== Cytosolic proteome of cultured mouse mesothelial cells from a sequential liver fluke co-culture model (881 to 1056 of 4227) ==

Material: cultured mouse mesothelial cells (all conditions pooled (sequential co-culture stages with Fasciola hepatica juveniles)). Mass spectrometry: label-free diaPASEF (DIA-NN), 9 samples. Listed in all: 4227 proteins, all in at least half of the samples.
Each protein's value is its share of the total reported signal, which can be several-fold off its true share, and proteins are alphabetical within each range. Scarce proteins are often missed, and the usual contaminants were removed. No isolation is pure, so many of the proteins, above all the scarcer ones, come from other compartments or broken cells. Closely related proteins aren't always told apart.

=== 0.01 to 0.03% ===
Aamp (Angio-associated migratory cell protein)
Abhd14b (Putative protein-lysine deacylase ABHD14B)	annotated in: cytoplasm and nucleus
Adrm1 (Proteasomal ubiquitin receptor ADRM1)	annotated in: cytoplasm and nucleus
Alad (Delta-aminolevulinic acid dehydratase)	annotated in: cytoplasm and cytosol
Aldh2 (Aldehyde dehydrogenase, mitochondrial)	annotated in: mitochondrion
Aldh4a1 (Delta-1-pyrroline-5-carboxylate dehydrogenase, mitochondrial)	annotated in: mitochondrion
Aldh7a1 (Alpha-aminoadipic semialdehyde dehydrogenase)	annotated in: cytoplasm and cytosol
Ampd2 (AMP deaminase 2)
Anapc1 (Anaphase-promoting complex subunit 1)
Arhgap1 (Rho GTPase-activating protein 1)	annotated in: cytoplasm
Arvcf (Splicing regulator ARVCF)	annotated in: cell junction and adherens junction
Asns (Asparagine synthetase [glutamine-hydrolyzing])
Blvra (Biliverdin reductase A)	annotated in: cytoplasm and cytosol
Brox (BRO1 domain-containing protein BROX)	annotated in: nucleus
Btf3 (Transcription factor BTF3)	annotated in: cytoplasm and nucleus
Btf3l4 (Transcription factor BTF3 homolog 4)
Capn2 (Calpain-2 catalytic subunit)	annotated in: cytoplasm and cell membrane
Carnmt1 (Carnosine N-methyltransferase)	annotated in: cytoplasm and cytosol
Casp3 (Caspase-3)	annotated in: cytoplasm
Ccar2 (Cell cycle and apoptosis regulator protein 2)	annotated in: nucleus and cytoplasm
Cdc16 (Cell division cycle protein 16 homolog)
Chac2 (Putative glutathione-specific gamma-glutamylcyclotransferase 2)	annotated in: cytoplasm and cytosol
Chordc1 (Cysteine and histidine-rich domain-containing protein 1)
Clta (Clathrin light chain A)	annotated in: cytoplasmic vesicle membrane and membrane
Cnn2 (Calponin-2)
Coasy (Bifunctional coenzyme A synthase)	annotated in: cytoplasm and mitochondrion
Cops4 (COP9 signalosome complex subunit 4)	annotated in: cytoplasm and nucleus
Csad (Cysteine sulfinic acid decarboxylase)
Csde1 (Cold shock domain-containing protein E1)	annotated in: cytoplasm and stress granule
Ctnnbl1 (Beta-catenin-like protein 1)	annotated in: nucleus
Ctps2 (CTP synthase 2)
Cul2 (Cullin-2)	annotated in: nucleus
Cul5 (Cullin-5)	annotated in: nucleus
Dcaf1 (DDB1- and CUL4-associated factor 1)	annotated in: cytoplasm and nucleus
Dcaf8 (DDB1- and CUL4-associated factor 8)	annotated in: nucleus and cytoplasm
Ddx23 (Probable ATP-dependent RNA helicase DDX23)
Ddx46 (Probable ATP-dependent RNA helicase DDX46)	annotated in: nucleus and cajal body
Dis3 (Exosome complex exonuclease RRP44)	annotated in: cytoplasm and nucleus
Dkc1 (H/ACA ribonucleoprotein complex subunit DKC1)	annotated in: nucleus and nucleolus
Dnaja1 (DnaJ homolog subfamily A member 1)	annotated in: membrane and cytoplasm
Dync1li1 (Cytoplasmic dynein 1 light intermediate chain 1)	annotated in: cytoplasm and chromosome
Eif2b3 (Translation initiation factor eIF2B subunit gamma)
Eif2b4 (Translation initiation factor eIF2B subunit delta)	annotated in: cytoplasm and cytosol
Eif2b5 (Translation initiation factor eIF2B subunit epsilon)	annotated in: cytoplasm and cytosol
Eif3m (Eukaryotic translation initiation factor 3 subunit M)	annotated in: cytoplasm
FAM120A (Constitutive coactivator of PPAR-gamma-like protein 1)	annotated in: cytoplasm and cell membrane
Fkbp2 (Peptidyl-prolyl cis-trans isomerase FKBP2)	annotated in: endoplasmic reticulum
Flii (Protein flightless-1 homolog)	annotated in: nucleus and cytoplasm
Fubp3 (Far upstream element (FUSE) binding protein 3)
G3bp2 (Ras GTPase-activating protein-binding protein 2)	annotated in: cytoplasm and stress granule
Gabarapl2 (Gamma-aminobutyric acid receptor-associated protein-like 2)	annotated in: cytoplasmic vesicle and autophagosome
Gale (UDP-glucose 4-epimerase)
Gclc (Glutamate--cysteine ligase catalytic subunit)
Gfus (GDP-L-fucose synthase)
Gla (Alpha-galactosidase A)	annotated in: lysosome
Gmds (GDP-mannose 4,6 dehydratase)
Gorasp2 (Golgi reassembly-stacking protein 2)	annotated in: Golgi and endoplasmic reticulum
H2az1/H2az2 (Histone H2A.Z)	annotated in: nucleus and chromosome
Hat1 (Histone acetyltransferase type B catalytic subunit)	annotated in: nucleus and mitochondrion
Hectd1 (E3 ubiquitin-protein ligase HECTD1)
Hmbs (Porphobilinogen deaminase)	annotated in: cytoplasm and cytosol
Hnrnpa0 (Heterogeneous nuclear ribonucleoprotein A0)	annotated in: nucleus
Htatsf1 (17S U2 SnRNP complex component HTATSF1)	annotated in: nucleus and chromosome
Impdh1 (Inosine-5'-monophosphate dehydrogenase 1)	annotated in: cytoplasm and nucleus
Ipo9 (Importin-9)	annotated in: cytoplasm and nucleus
Iqgap2 (Ras GTPase-activating-like protein IQGAP2)
Isoc1 (Isochorismatase domain-containing protein 1)
Jpt2 (Jupiter microtubule associated homolog 2)	annotated in: cytoplasm and nucleus
Khsrp (Far upstream element-binding protein 2)	annotated in: nucleus and cytoplasm
Kpna6 (Importin subunit alpha-7)	annotated in: cytoplasm
Lcmt1 (Leucine carboxyl methyltransferase 1)
Lima1 (LIM domain and actin-binding protein 1)	annotated in: cytoplasm and cell junction
Lsm12 (Protein LSM12)	annotated in: cytoplasm
Lypla2 (Acyl-protein thioesterase 2)	annotated in: cytoplasm
Lzic (Protein LZIC)
Mad2l1 (Mitotic spindle assembly checkpoint protein MAD2A)	annotated in: nucleus and chromosome
Man2c1 (Alpha-mannosidase 2C1)	annotated in: cytoplasm
Map1s (Microtubule-associated protein 1S)	annotated in: nucleus and cytoplasm
Mat2a (S-adenosylmethionine synthase isoform type-2)
Mcts1 (Malignant T-cell-amplified sequence 1)	annotated in: cytoplasm
Mdp1 (Magnesium-dependent phosphatase 1)
Mesd (LRP chaperone MESD)	annotated in: endoplasmic reticulum
Mob1b/Mob1a (MOB kinase activator 1B)	annotated in: cytoplasm and nucleus
Mvp (Major vault protein)	annotated in: cytoplasm and nucleus
Myh14 (Myosin-14)
Naa25 (N-alpha-acetyltransferase 25, NatB auxiliary subunit)	annotated in: cytoplasm
Nagk (N-acetyl-D-glucosamine kinase)
Napa (Alpha-soluble NSF attachment protein)	annotated in: cell membrane
Naxe (NAD(P)H-hydrate epimerase)	annotated in: mitochondrion and secreted
Ncbp1 (Nuclear cap-binding protein subunit 1)	annotated in: nucleus and cytoplasm
Ncbp2 (Nuclear cap-binding protein subunit 2)	annotated in: nucleus and cytoplasm
Ndrg3 (Protein NDRG3)
Nenf (Neudesin)	annotated in: secreted and extracellular space
Nle1 (Notchless protein homolog 1)	annotated in: nucleus and nucleolus
Nop2 (28S rRNA (cytosine-C(5))-methyltransferase)	annotated in: nucleus and nucleolus
Nop58 (Nucleolar protein 58)	annotated in: nucleus and nucleolus
Nploc4 (Nuclear protein localization protein 4 homolog)	annotated in: cytoplasm and cytosol
Nudcd2 (NudC domain-containing protein 2)	annotated in: chromosome and centromere
Nudt3 (Diphosphoinositol polyphosphate phosphohydrolase 1)	annotated in: cytoplasm and nucleus
Pabpc2 (Polyadenylate-binding protein)
Pbk (Lymphokine-activated killer T-cell-originated protein kinase)
Pdcd10 (Programmed cell death protein 10)	annotated in: cytoplasm and Golgi
Pdcd5 (Programmed cell death protein 5)
Pdlim7 (PDZ and LIM domain protein 7)	annotated in: cytoplasm and cytoskeleton
Pes1 (Pescadillo homolog)	annotated in: nucleus and nucleolus
Pgm3 (Phosphoacetylglucosamine mutase)
Pgp (Glycerol-3-phosphate phosphatase)
Pla2g4a (Cytosolic phospholipase A2)	annotated in: cytoplasm and Golgi
Pold1 (DNA polymerase delta catalytic subunit)	annotated in: nucleus
Ppme1 (Protein phosphatase methylesterase 1)
Ppp1r12a (Protein phosphatase 1 regulatory subunit 12A)	annotated in: cytoplasm and cytoskeleton
Ppp2r1b (Serine/threonine-protein phosphatase 2A 65 kDa regulatory subunit A beta isoform)
Ppp2r2a (Serine/threonine-protein phosphatase 2A 55 kDa regulatory subunit B alpha isoform)
Ppp6c (Serine/threonine-protein phosphatase 6 catalytic subunit)	annotated in: mitochondrion and cytoplasm
Prpf31 (U4/U6 small nuclear ribonucleoprotein Prp31)	annotated in: nucleus and cajal body
Prrc2c (Protein PRRC2C)	annotated in: cytoplasm and stress granule
Psmb8 (Proteasome subunit beta type-8)	annotated in: cytoplasm and nucleus
Psmf1 (Proteasome inhibitor PI31 subunit)	annotated in: cytoplasm and endoplasmic reticulum
Psmg2 (Proteasome assembly chaperone 2)	annotated in: nucleus
Ptpa (Serine/threonine-protein phosphatase 2A activator)	annotated in: cytoplasm and nucleus
Ptpn11 (Tyrosine-protein phosphatase non-receptor type 11)	annotated in: cytoplasm
Purb (Transcriptional regulator protein Pur-beta)	annotated in: nucleus
Pus10 (tRNA pseudouridine synthase Pus10)	annotated in: nucleus and cytoplasm
Pwp1 (Periodic tryptophan protein 1 homolog)	annotated in: nucleus and nucleolus
Pym1 (Partner of Y14 and mago)	annotated in: cytoplasm and nucleus
Rab5c (Ras-related protein Rab-5C)	annotated in: cell membrane and early endosome membrane
Rabggtb (Geranylgeranyl transferase type-2 subunit beta)
Rnf7 (RING-box protein 2)	annotated in: cytoplasm and nucleus
Rnmt (mRNA cap guanine-N(7) methyltransferase)	annotated in: nucleus
Rrp9 (U3 small nucleolar RNA-interacting protein 2)	annotated in: nucleus and nucleolus
Rtn4 (Reticulon-4)	annotated in: endoplasmic reticulum and cell membrane
Rwdd1 (RWD domain-containing protein 1)
Sec13 (Protein SEC13 homolog)	annotated in: cytoplasmic vesicle and copii-coated vesicle membrane
Sepsecs (O-phosphoseryl-tRNA(Sec) selenium transferase)	annotated in: cytoplasm
Septin2 (Septin-2)	annotated in: cytoplasm and cytoskeleton
Sf3a1 (Splicing factor 3A subunit 1)	annotated in: nucleus
Sf3a3 (Splicing factor 3A subunit 3)	annotated in: nucleus
Shmt1 (Serine hydroxymethyltransferase, cytosolic)	annotated in: cytoplasm
Shmt2 (Serine hydroxymethyltransferase, mitochondrial)	annotated in: mitochondrion and cytoplasm
Smc4 (Structural maintenance of chromosomes protein 4)	annotated in: nucleus and cytoplasm
Snrpb2 (U2 small nuclear ribonucleoprotein B'')	annotated in: nucleus
Snrpd1 (Small nuclear ribonucleoprotein Sm D1)	annotated in: cytoplasm and cytosol
Snx2 (Sorting nexin-2)	annotated in: early endosome membrane and cell projection
Srp68 (Signal recognition particle subunit SRP68)	annotated in: cytoplasm and nucleus
Srrm2 (Serine/arginine repetitive matrix protein 2)	annotated in: nucleus
Srsf5 (Serine/arginine-rich splicing factor 5)	annotated in: nucleus
Stat5a/Stat5b (Signal transducer and activator of transcription 5A)	annotated in: cytoplasm and nucleus
Sugt1 (Protein SGT1 homolog)	annotated in: cytoplasm and nucleus
Tbc1d15 (TBC1 domain family member 15)	annotated in: cytoplasm
Tbcd (Tubulin-specific chaperone D)	annotated in: cell junction and tight junction
Timm13 (Mitochondrial import inner membrane translocase subunit Tim13)	annotated in: mitochondrion
Tiprl (TIP41-like protein)	annotated in: cytoplasm
Tjp1 (Tight junction protein 1)	annotated in: cell membrane and cell junction
Tmx2 (Thioredoxin-related transmembrane protein 2)	annotated in: endoplasmic reticulum and mitochondrion
Tnpo1 (Transportin-1)	annotated in: cytoplasm and nucleus
Tpmt (Thiopurine S-methyltransferase)	annotated in: cytoplasm
Trip13 (Pachytene checkpoint protein 2 homolog)
Tubb2a/Tubb2b (Tubulin beta-2A chain)	annotated in: cytoplasm and cytoskeleton
Tubg1 (Tubulin gamma-1 chain)	annotated in: cytoplasm and cytoskeleton
Twf2 (Twinfilin-2)	annotated in: cytoplasm and cytoskeleton
Ubap2l (Ubiquitin-associated protein 2-like)	annotated in: nucleus and chromosome
Ube4b (Ubiquitin conjugation factor E4 B)	annotated in: cytoplasm and nucleus
Ubqln2 (Ubiquilin-2)	annotated in: cytoplasm and nucleus
Ubxn7 (UBX domain-containing protein 7)	annotated in: nucleus
Uchl3 (Ubiquitin carboxyl-terminal hydrolase isozyme L3)	annotated in: cytoplasm
Usp14 (Ubiquitin carboxyl-terminal hydrolase 14)	annotated in: cytoplasm and cell membrane
Usp7 (Ubiquitin carboxyl-terminal hydrolase 7)	annotated in: nucleus and cytoplasm
Vars1 (Valine--tRNA ligase)
Vps25 (Vacuolar protein-sorting-associated protein 25)	annotated in: cytoplasm and endosome membrane
Vps26a (Vacuolar protein sorting-associated protein 26A)	annotated in: cytoplasm and endosome membrane
Vps4b (Vacuolar protein sorting-associated protein 4B)	annotated in: late endosome membrane
Vwa5a (von Willebrand factor A domain-containing protein 5A)
Wdr6 (tRNA (34-2'-O)-methyltransferase regulator WDR6)	annotated in: cytoplasm
Wdr81 (WD repeat-containing protein 81)	annotated in: early endosome membrane and late endosome membrane
Wdr91 (WD repeat-containing protein 91)	annotated in: early endosome membrane and late endosome membrane
Zpr1 (Zinc finger protein ZPR1)	annotated in: nucleus and cytoplasm